Title: Mcts1 Malignant T-cell-amplified sequence 1, Rattus norvegicus

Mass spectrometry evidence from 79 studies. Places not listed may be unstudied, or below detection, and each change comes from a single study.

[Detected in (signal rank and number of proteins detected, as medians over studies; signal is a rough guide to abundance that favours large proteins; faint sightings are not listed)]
- INS-1E cells [#850 of 10000 (1 study)]
- cerebral cortex [#540 of 3900 (1 study)]
- cerebellar white matter [#960 of 4900 (1 study)]
- thymus [#860 of 3800 (1 study)]
- spinal cord [#1000 of 5500 (4 studies, 720 to 1300)]
- cultured neuronal cells [#1100 of 6300 (1 study)]
- astrocytes [#1000 of 3700 (1 study)]
- cerebellum molecular layer [#1300 of 5100 (1 study)]
- lateral septum [#1100 of 3800 (1 study)]
- prostate [#1100 of 3900 (1 study)]
- PC12 cells [#1100 of 3600 (3 studies, 720 to 1300)]
- right atrium [#1500 of 5700 (1 study)]
- INS-1 832/13 cells [#1100 of 3200 (1 study)]
- left atrium [#1600 of 5600 (1 study)]
- cortical neurons [#1500 of 4700 (1 study)]
- NR8383 cells [#1700 of 6000 (1 study)]
- nucleus accumbens [#1700 of 5900 (2 studies, 1600 to 1800)]
- right ventricle [#1600 of 5300 (1 study)]
- primitive heart tube [#2000 of 7100 (1 study)]
- medial prefrontal cortex [#1600 of 4500 (1 study)]
- RCS cells [#1400 of 3400 (1 study)]
- oligodendrocyte precursor cells [#1400 of 3400 (1 study)]
- brain [#1300 of 3100 (8 studies, middle half 1000 to 1700)]
- heart primordium [#2000 of 7200 (1 study)]
- left ventricle [#1800 of 5400 (1 study)]
- medial amygdala [#1700 of 4500 (1 study)]
- kidney tubules [#1900 of 5900 (1 study)]
- hippocampus [#1700 of 4600 (8 studies, middle half 1200 to 1900)]
- frontal cortex [#1900 of 5800 (2 studies, 1600 to 2200)]
- heart left ventricle [#1500 of 3300 (4 studies, 1300 to 1900)]
- lung [#1900 of 5100 (3 studies, 1800 to 2900)]
- kidney [#2100 of 6200 (4 studies, 1300 to 3100)]
- ovary [#1400 of 2400 (1 study)]
- heart [#1800 of 4300 (8 studies, middle half 1300 to 2000)]
- submandibular gland [#2000 of 4700 (1 study)]
- INS-1 cells [#2100 of 5000 (1 study)]
- visual cortex [#1300 of 1900 (1 study)]
- neocortex [#1700 of 3300 (1 study)]
- glomerulus [#2300 of 6200 (1 study)]
- urine [#1300 of 1900 (1 study)]
- trigeminal ganglion [#2100 of 4800 (1 study)]
- liver [#1800 of 3400 (9 studies, middle half 1400 to 2000)]
- heart ventricle [#1400 of 2100 (1 study)]
- primary hepatocytes [#1500 of 2200 (1 study)]
- skeletal muscle [#1600 of 2600 (2 studies, 1200 to 2000)]
- spermatids [#2100 of 4200 (1 study)]
- spermatocytes [#2200 of 4300 (1 study)]
- Sertoli cells [#2300 of 4400 (1 study)]
- R28 cells [#2400 of 4200 (1 study)]
- bone marrow mesenchymal stromal cells [#3100 of 7300 (1 study)]
- neurointermediate lobe of pituitary [#3200 of 7400 (2 studies, 3100 to 3200)]
- testis [#2000 of 2900 (1 study)]
- cardiomyocytes [#2600 of 4200 (2 studies, 2000 to 3200)]

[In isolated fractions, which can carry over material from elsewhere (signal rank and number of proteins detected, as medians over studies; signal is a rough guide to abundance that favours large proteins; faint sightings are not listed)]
- INS-1E cells, cytoplasm [#350 of 6800 (1 study)]

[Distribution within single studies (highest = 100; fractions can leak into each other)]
- skeletal muscle 100, lung 63, kidney 56, testis 38
- fractions of INS-1E cells: cytoplasm 100, whole 30, membranes 4, nucleus 2

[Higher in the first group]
- angiotumoroid (tumor cells plus microvascular fragments) vs microvascular fragment spheroid, in angiotumoroids of primary rat breast tumor cells co-cultured with adipose-derived microvascular fragments in low-attachment culture vs spheroids of rat adipose-derived microvascular fragments grown in low-attachment culture: 1.5x (n=4)
- 3 days of differentiation vs undifferentiated myoblasts, in membrane-enriched fraction of rat L6 myoblast cell line differentiated into myotubes: 1.6x (n=3)
- 7-day myotubes vs undifferentiated myoblasts, in membrane-enriched fraction of rat L6 myoblast cell line differentiated into myotubes: 2.7x (n=3)

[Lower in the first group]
- Tbx18 transduction vs GFP transduction, in neonatal rat ventricular myocytes in culture: 1.3x (n=5)

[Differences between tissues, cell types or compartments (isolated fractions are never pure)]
- brain vs liver, in Rattus norvegicus: 3.1x higher (n=3)
- cytoplasm vs total lysate, in Rattus norvegicus INS-1E cells: 2.6x higher (n=3)
- membrane fraction vs total lysate, in Rattus norvegicus INS-1E cells: 8.2x lower (n=3)
- nucleus vs total lysate, in Rattus norvegicus INS-1E cells: 20x lower (n=3)
- skeletal muscle vs heart, in Rattus norvegicus: 2.2x higher (n=8, technical repeats)
- leg muscle vs kidney, in Rattus norvegicus: 1.9x higher (n=4)